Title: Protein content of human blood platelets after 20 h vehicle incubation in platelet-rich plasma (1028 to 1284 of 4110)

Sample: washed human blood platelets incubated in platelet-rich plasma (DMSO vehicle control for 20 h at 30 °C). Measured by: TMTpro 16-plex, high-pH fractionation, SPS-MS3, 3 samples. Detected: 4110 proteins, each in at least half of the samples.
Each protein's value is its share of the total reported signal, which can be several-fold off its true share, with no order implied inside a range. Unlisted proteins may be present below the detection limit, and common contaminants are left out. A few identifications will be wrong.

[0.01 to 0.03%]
A0A140VK27 (Leukotriene A(4) hydrolase); A0A140VK65 (Vacuolar proton pump subunit B); A0A1U9X9D5 (Valine--tRNA ligase); A0A384N6A4 (10 kDa heat shock protein, mitochondrial); A2M (Alpha-2-macroglobulin) [P01023]; A8K0P2 (Inorganic diphosphatase); A8K5U9 (cDNA FLJ75056, highly similar to Homo sapiens phosphatidylinositol binding clathrin assembly protein (PICALM), mRNA); A8K7F6 (RNA helicase); A8K7Q1 (Nucleobindin-1); A8K940 (cDNA FLJ77630, highly similar to Homo sapiens BPY2 interacting protein 1, mRNA); AASDHPPT (L-aminoadipate-semialdehyde dehydrogenase-phosphopantetheinyl transferase) [Q9NRN7]; ACAD9 (Complex I assembly factor ACAD9, mitochondrial) [Q9H845]; ACADSB (Acyl-CoA dehydrogenase short/branched chain isoform 1) [A0A0S2Z3P9].
ACSF3 (Malonate--CoA ligase ACSF3, mitochondrial) [Q4G176]; ACSS1 (Acetyl-coenzyme A synthetase 2-like, mitochondrial) [Q9NUB1]; ACYP1 (Acylphosphatase) [G3V2U7]; ADK (Adenosine kinase) [P55263]; ADPGK (ADP-dependent glucokinase) [Q9BRR6]; ADSS (Adenylosuccinate synthetase isozyme 2) [B4E1L0]; AGO2 (Protein argonaute-2) [Q9UKV8]; AGT (Angiotensin 1-10) [A0A7P0Z441]; AHSA1 (Activator of 90 kDa heat shock protein ATPase homolog 1) [O95433]; AIP (Peptidylprolyl isomerase) [B7SBB1]; ALDH9A1 (4-trimethylaminobutyraldehyde dehydrogenase) [P49189]; ANKRD28 (Ankyrin repeat domain 28, isoform CRA_c) [A0A024R2I9]; AP3M1 (AP-3 complex subunit mu-1) [Q9Y2T2].
AP3S1 (AP-3 complex subunit sigma-1) [Q92572]; APOA4 (Apolipoprotein A-IV) [P06727]; ARF6 (ADP-ribosylation factor 6) [P62330]; ARFGEF2 (Brefeldin A-inhibited guanine nucleotide-exchange protein 2) [Q9Y6D5]; ARHG (ARHG protein) [Q6ICQ8]; ARHGAP21 (Rho GTPase-activating protein 21) [A0A805TBS0]; ARHGEF2 (Guanine nucleotide exchange factor H1) [V9GYM8]; ARL8A (ADP-ribosylation factor-like 8A, isoform CRA_a) [A0A024R977]; ARMCX3 (Armadillo repeat containing, X-linked 3, isoform CRA_a) [A0A024RCF9]; ASAH1 (N-acylsphingosine amidohydrolase (Acid ceramidase) 1, isoform CRA_c) [D3DSQ1]; ASCC3 (Activating signal cointegrator 1 complex subunit 3) [Q8N3C0]; ASMTL (Probable bifunctional dTTP/UTP pyrophosphatase/methyltransferase protein) [O95671]; ATG7 (Ubiquitin-like modifier-activating enzyme ATG7) [O95352].
ATG9A (Autophagy-related protein 9A) [Q7Z3C6]; ATP5PB (ATP synthase peripheral stalk subunit b, mitochondrial) [P24539]; ATP5PO (ATP synthase peripheral stalk subunit OSCP, mitochondrial) [P48047]; ATP6V0D1 (V-type proton ATPase subunit) [F5GYQ1]; ATP6V1E1 (ATPase, H+ transporting, lysosomal 31kDa, V1 subunit E isoform 1) [Q53Y06]; B2R4C9 (cDNA, FLJ92044, highly similar to Homo sapiens death-associated protein (DAP), mRNA); B2R5J8 (C-C motif chemokine); B2R8I2 (cDNA, FLJ93914, highly similar to Homo sapiens histidine-rich glycoprotein (HRG), mRNA); B2RAK1 (cDNA, FLJ94965, highly similar to Homo sapiens leucyl/cystinyl aminopeptidase (LNPEP), mRNA); B3KMV8 (cDNA FLJ12766 fis, clone NT2RP2001520, highly similar to Calcium-binding mitochondrial carrier protein Aralar1); B3KMW4 (Phosphoinositide 5-phosphatase); B3KNB9 (HBS1-like protein); B3KNK4 (Phosphatidate cytidylyltransferase).
B3KY43 (cDNA FLJ46798 fis, clone TRACH3031660, highly similar to cAMP-dependent protein kinase type II-beta regulatory subunit); B4DJQ5 (Glucosidase 2 subunit beta); B4DN31 (Chitinase domain-containing protein 1); B4DP27 (cDNA FLJ52153, highly similar to Transmembrane emp24 domain-containing protein 2); B4E0X1 (Beta-2-microglobulin); B4E1E2 (Hepatocyte growth factor-regulated tyrosine kinase substrate); B7Z2A0 (cDNA FLJ60246, highly similar to Regulator of G-protein signaling 6); B7Z481 (cDNA FLJ54018, highly similar to PDZ and LIM domain protein 5); BAG5 (BCL2-associated athanogene 5) [A0A024R6M6]; BAG6 (BCL2-associated athanogene 6) [A0A024RCR6]; C9 (Complement component C9) [A0A024R035]; CA1 (Carbonic anhydrase) [E5RHP7]; CA13 (Carbonic anhydrase 13) [Q8N1Q1].
CAMK2G (Calcium/calmodulin-dependent protein kinase) [A0A2Q3DQE3]; CAPN2 (Calpain-2 catalytic subunit) [P17655]; CASP3 (Caspase-3) [P42574]; CBL (E3 ubiquitin-protein ligase CBL) [P22681]; CCDC132 (CCDC132 protein) [A7MD03]; CCDC22 (Coiled-coil domain-containing protein 22) [A0A024QZ03]; CCS (Copper chaperone for superoxide dismutase) [J3KNF4]; CD46 (Membrane cofactor protein) [P15529]; CHCHD3 (MICOS complex subunit MIC19) [C9JRZ6]; CISD2 (CDGSH iron-sulfur domain-containing protein 2) [Q8N5K1]; CNOT10 (CCR4-NOT transcription complex subunit 10) [Q9H9A5]; COPS3 (COP9 signalosome complex subunit 3) [Q9UNS2]; COPS5 (COP9 constitutive photomorphogenic homolog subunit 5 (Arabidopsis), isoform CRA_a) [A0A024R7W9].
CRYZ (Quinone oxidoreductase) [Q08257]; CSNK2A1 (Casein kinase II subunit alpha) [E7EU96]; CTBP2 (C-terminal-binding protein 2) [P56545]; CTGF (Connective tissue growth factor) [Q5M8T4]; CTSW (Cathepsin W) [P56202]; CYB5R1 (NADH-cytochrome b5 reductase 1) [Q9UHQ9]; DARS2 (Aspartate--tRNA ligase, mitochondrial) [Q6PI48]; DBT (Lipoamide acyltransferase component of branched-chain alpha-keto acid dehydrogenase complex, mitochondrial) [P11182]; DCTN4 (Dynactin 4 isoform 1) [A0A0S2Z5D4]; DCUN1D1 (DCN1-like protein 1) [Q96GG9]; DDT (D-dopachrome decarboxylase) [J3KQ18]; DDX19B (ATP-dependent RNA helicase DDX19B) [Q9UMR2]; DECR1 (2,4-dienoyl CoA reductase 1, mitochondrial, isoform CRA_b) [A0A024R9D7].
DENND4A (C-myc promoter-binding protein) [A0A7I2RAZ6]; DENND4C (DENN domain-containing protein 4C) [Q5VZ89]; DGKA (Diacylglycerol kinase) [A0A024RB23]; DHRS7 (Dehydrogenase/reductase SDR family member 7) [Q9Y394]; DIABLO (Diablo homolog, mitochondrial) [A0A0S2Z5U7]; DKFZp686C0249 (Oxysterol-binding protein) [Q5HYM3]; DLAT (Acetyltransferase component of pyruvate dehydrogenase complex) [A0A7P0T997]; DOCK2 (Dedicator of cytokinesis protein 2) [Q92608]; DOK1 (Docking protein 1) [Q99704]; ECH1 (Delta(3,5)-Delta(2,4)-dienoyl-CoA isomerase, mitochondrial) [Q13011]; EEF1B2 (Elongation factor 1-beta) [A0A024R3W7]; EFNB1 (Ephrin-B1) [P98172]; EHBP1 (EH domain binding protein 1, isoform CRA_a) [A0A140VK17].
EIF2S2 (Eukaryotic translation initiation factor 2, subunit 2 beta, 38kDa) [Q6IBR8]; EIF3I (Eukaryotic translation initiation factor 3 subunit I) [A0A7I2YQF8]; EIF4B (Eukaryotic translation initiation factor 4B) [E7EX17]; EPN1 (Epsin-1) [Q9Y6I3]; ETFB (Electron transfer flavoprotein subunit beta) [P38117]; F2 (Prothrombin) [P00734]; FAF1 (FAS-associated factor 1) [Q9UNN5]; FARSB (Phenylalanine--tRNA ligase beta subunit) [Q9NSD9]; FASTKD5 (FAST kinase domain-containing protein 5, mitochondrial) [Q7L8L6]; FKBP15 (FK506-binding protein 15) [Q5T1M5]; FKBP3 (Peptidyl-prolyl cis-trans isomerase FKBP3) [Q00688]; FN3K (Fructosamine-3-kinase) [Q9H479]; FXN (Frataxin intermediate form) [A0A0S2Z3G4].
GBA2 (Non-lysosomal glucosylceramidase) [Q9HCG7]; GFPT1 (Glutamine--fructose-6-phosphate aminotransferase [isomerizing] 1) [Q06210]; GLO1 (Lactoylglutathione lyase) [Q04760]; GLRX3 (Glutaredoxin-3) [O76003]; GLS (Glutaminase kidney isoform, mitochondrial) [O94925]; GNB2 (Guanine nucleotide-binding protein G(I)/G(S)/G(T) subunit beta-2) [P62879]; GNB5 (Guanine nucleotide binding protein (G protein), beta 5, isoform CRA_a) [A0A024R5R9]; GOLPH3 (Golgi phosphoprotein 3) [Q9H4A6]; GOT1 (Aspartate aminotransferase, cytoplasmic) [P17174]; GP9 (Platelet glycoprotein IX) [P14770]; GPCPD1 (Glycerophosphocholine phosphodiesterase GPCPD1) [Q9NPB8]; GRHPR (Glyoxylate reductase/hydroxypyruvate reductase) [Q9UBQ7]; GSK3B (Glycogen synthase kinase-3 beta) [Q6FI27].
GSTM1 (Glutathione S-transferase Mu 1) [P09488]; GYS1 (Glycogen [starch] synthase, muscle) [P13807]; HBD (Hemoglobin subunit delta) [P02042]; HDHD2 (Haloacid dehalogenase-like hydrolase domain-containing protein 2) [Q9H0R4]; HDLBP (Vigilin) [Q00341]; HEATR5A (HEAT repeat-containing protein 5A) [Q86XA9]; HEL-S-71 (Epididymis secretory protein Li 71) [V9HW41]; HLA-A (HLA class I histocompatibility antigen, A alpha chain) [P04439]; HP (Haptoglobin) [P00738]; IGHM (Immunoglobulin heavy constant mu) [P01871]; IGL@ (IGL@ protein) [Q6IN99]; IKBKG (NF-kappa-B essential modulator) [Q9Y6K9]; IMPDH2 (Inosine-5'-monophosphate dehydrogenase) [H0Y4R1].
INPP5A (Inositol-polyphosphate 5-phosphatase) [Q5T1B5]; KANK2 (KN motif and ankyrin repeat domain-containing protein 2) [Q63ZY3]; KIAA0513 (Uncharacterized protein KIAA0513) [O60268]; KNG1 (Kininogen 1, isoform CRA_a) [D3DNU8]; KSR1 (Kinase suppressor of Ras 1) [A0A2R8Y5H9]; LAMB1 (Laminin subunit beta-1) [P07942]; LMNA (Prelamin-A/C) [A0A6Q8PFJ0]; LRMDA (Leucine-rich melanocyte differentiation-associated protein) [A0A087WWI0]; LRRC47 (Leucine-rich repeat-containing protein 47) [Q8N1G4]; MAP4K2 (Mitogen-activated protein kinase kinase kinase kinase 2) [Q12851]; MCU (Calcium uniporter protein, mitochondrial) [Q8NE86]; METAP2 (Methionine aminopeptidase 2) [A0A140VJE3]; MFN2 (Mitofusin-2) [A0A6Q8PFJ4].
MINK1 (Misshapen-like kinase 1) [Q8N4C8]; MUT (Methylmalonyl-CoA isomerase) [A0A2S1PH16]; MVD (Diphosphomevalonate decarboxylase) [P53602]; MYO18A (Unconventional myosin-XVIIIa) [Q92614]; NBAS (NBAS subunit of NRZ tethering complex) [A2RRP1]; NDST1 (Bifunctional heparan sulfate N-deacetylase/N-sulfotransferase 1) [P52848]; NDUFV2 (NADH dehydrogenase [ubiquinone] flavoprotein 2, mitochondrial) [Q6IPW4]; NEDD8 (Ubiquitin-like protein NEDD8) [Q15843]; NFKB1 (Nuclear factor NF-kappa-B p105 subunit) [P19838]; NIT2 (Omega-amidase NIT2) [Q9NQR4]; NOMO1 (Nodal modulator 1) [A0A0G2JN29]; NRDC (Nardilysin) [O43847]; NT5C (5'(3')-deoxyribonucleotidase, cytosolic type) [Q8TCD5].
PCBP2 (Poly(rC)-binding protein 2) [Q15366]; PCCB (Propionyl-CoA carboxylase beta chain, mitochondrial) [P05166]; PCK2 (Phosphoenolpyruvate carboxykinase (GTP)) [Q6IB91]; PDCD10 (Programmed cell death protein 10) [Q9BUL8]; PDE3A (cGMP-inhibited 3',5'-cyclic phosphodiesterase 3A) [Q14432]; PEA15 (Astrocytic phosphoprotein PEA-15) [Q15121]; PFKM (ATP-dependent 6-phosphofructokinase, muscle type) [P08237]; PHB2 (Prohibitin-2) [Q99623]; PIK3R1 (Phosphatidylinositol 3-kinase regulatory subunit alpha) [P27986]; PKN1 (Serine/threonine-protein kinase N1) [Q16512]; PLCB4 (1-phosphatidylinositol 4,5-bisphosphate phosphodiesterase) [A0A7P0MRI8]; PMM2 (Phosphomannomutase 2) [O15305]; PNKD (Paroxysmal nonkinesiogenic dyskinesia, isoform CRA_a) [A0A024R415].
PPIL3 (Peptidyl-prolyl cis-trans isomerase-like 3) [Q9H2H8]; PPP1R14A (Protein phosphatase 1 regulatory subunit 14A) [Q96A00]; PPP1R21 (Protein phosphatase 1 regulatory subunit 21) [Q6ZMI0]; PPP3CA (Serine/threonine-protein phosphatase) [A0A0S2Z4B5]; PRRC2C (Protein PRRC2C) [Q9Y520]; PSMB2 (Proteasome subunit beta type-2) [P49721]; PSMD14 (26S proteasome non-ATPase regulatory subunit 14) [O00487]; PTP4A2 (Protein tyrosine phosphatase type IVA 2) [Q12974]; Q53FF5 (NSFL1 cofactor p47); Q8NB01 (cDNA FLJ34453 fis, clone HLUNG2002429, highly similar to Homo sapiens cartilage-associated protein); Q9BTT5 (Similar to NADH dehydrogenase (Ubiquinone) 1 alpha subcomplex, 9 (39kD)); Q9H8N9 (cDNA FLJ13353 fis, clone OVARC1002182, weakly similar to BETA-TRCP (BETA-TRANSDUCIN REPEAT-CONTAINING PROTEIN)); RAB21 (Ras-related protein Rab-21) [A0A024RBA9].
RAB27A (Small monomeric GTPase) [A2RU94]; RAB2B (Ras-related protein Rab-2B) [Q8WUD1]; RAB30 (Ras-related protein Rab-30) [Q15771]; RDX (Radixin) [P35241]; RGS10 (Regulator of G-protein signaling 10) [O43665]; RTCB (RNA-splicing ligase RtcB homolog) [Q9Y3I0]; S100A4 (Protein S100-A4) [P26447]; S100A6 (Protein S100-A6) [P06703]; SAMD9 (Sterile alpha motif domain-containing protein 9) [Q5K651]; SCARF1 (Scavenger receptor class F member 1) [A0A0A0MR54]; SCRN1 (Secernin-1) [Q12765]; SCYL1 (N-terminal kinase-like protein) [Q96KG9]; SDHB (Succinate dehydrogenase [ubiquinone] iron-sulfur subunit, mitochondrial) [P21912].
SEC16A (Protein transport protein sec16) [F1T0I1]; SEC63 (SEC63-like (S. cerevisiae)) [A0A0S2Z5M1]; SERPING1 (Plasma protease C1 inhibitor) [E9PGN7]; SH3GL1 (Endophilin-A2) [Q99961]; SH3GLB2 (Endophilin-B2) [B7ZC38]; SIAE (Sialate O-acetylesterase) [Q9HAT2]; SKIC3 (Superkiller complex protein 3) [Q6PGP7]; SKIC8 (Superkiller complex protein 8) [Q9GZS3]; SLC16A3 (Monocarboxylate transporter 4) [J3QQV2]; SLC3A2 (4F2 cell-surface antigen heavy chain) [F5GZS6]; SLC44A1 (Choline transporter-like protein 1) [Q8WWI5]; SLC9A9 (Sodium/hydrogen exchanger 9) [Q8IVB4]; SOS1 (Son of sevenless homolog 1) [Q07889].
SRPRA (Signal recognition particle receptor subunit alpha) [P08240]; STMN1 (Stathmin) [P16949]; STT3A (Dolichyl-diphosphooligosaccharide--protein glycosyltransferase subunit STT3A) [P46977]; SUCLA2 (Succinate--CoA ligase) [B7ZAF6]; SUCLG2 (Succinate--CoA ligase [GDP-forming] subunit beta, mitochondrial) [Q96I99]; TAB1 (TGF-beta-activated kinase 1 and MAP3K7-binding protein 1) [Q15750]; TACC1 (Transforming acidic coiled-coil-containing protein 1) [O75410]; TBC1D10B (TBC1 domain family member 10B) [Q4KMP7]; TBC1D15 (TBC1 domain family member 15) [Q8TC07]; TGFBI (Transforming growth factor-beta-induced protein ig-h3) [A0A0S2Z4Q2]; TGOLN2 (Trans-Golgi network integral membrane protein 2) [O43493]; TIPRL (TIP41-like protein) [O75663]; TNIK (TRAF2 and NCK-interacting protein kinase) [Q9UKE5].
TREML1 (Trem-like transcript 1 protein) [Q86YW5]; TRIM58 (E3 ubiquitin-protein ligase TRIM58) [Q8NG06]; TSG101 (Tumor susceptibility gene 101 protein) [Q99816]; TSNAX (Translin-associated factor X, isoform CRA_c) [A0A024R3V8]; TUBB2A (Tubulin beta-2A chain) [Q13885]; UBA5 (Ubiquitin-like modifier-activating enzyme 5) [Q9GZZ9]; UBAP2L (Ubiquitin-associated protein 2-like) [Q14157]; UBE3A (Ubiquitin-protein ligase E3A) [A0A6Q8PHE5]; UBE4B (Ubiquitin conjugation factor E4 B) [O95155]; UBR1 (E3 ubiquitin-protein ligase UBR1) [Q8IWV7]; UFD1 (Ubiquitin recognition factor in ER-associated degradation protein 1) [Q92890]; UQCRC1 (Cytochrome b-c1 complex subunit 1, mitochondrial) [P31930]; UROD (Uroporphyrinogen decarboxylase) [P06132].
VAC14 (Protein VAC14 homolog) [Q08AM6]; VAPB (VAMP (Vesicle-associated membrane protein)-associated protein B and C) [Q53XM7]; VNN1 (Pantetheinase) [O95497]; VPS28 (Vacuolar protein sorting-associated protein 28 homolog) [Q9UK41]; VPS53 (Vacuolar protein sorting-associated protein 53 homolog) [Q5VIR6]; WARS (Tryptophan--tRNA ligase, cytoplasmic) [A0A024R6K8]; WDR37 (WD repeat-containing protein 37) [Q9Y2I8]; YES1 (Tyrosine-protein kinase) [J3QRU1]; ZFYVE1 (Zinc finger FYVE domain-containing protein 1) [G3V5N8]; ZW10 (Centromere/kinetochore protein zw10 homolog) [O43264].